== Felis catus HSP90AB1 (Histidine kinase/HSP90-like ATPase domain-containing protein) ==

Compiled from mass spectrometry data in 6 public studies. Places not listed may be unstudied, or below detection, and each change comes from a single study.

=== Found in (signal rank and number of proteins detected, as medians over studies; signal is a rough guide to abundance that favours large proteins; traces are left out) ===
  oocytes — rank 110 of 3200 (1 study)
  renal cortex — rank 170 of 2600 (1 study)
  renal medulla — rank 190 of 2400 (1 study)
  brain — rank 140 of 1300 (1 study)
  blood serum — rank 200 of 1600 (1 study)
  heart — rank 170 of 530 (1 study)
  adipose tissue — rank 210 of 350 (1 study)
  skeletal muscle — rank 690 of 2100 (1 study)
  connective tissue — rank 890 of 1800 (1 study)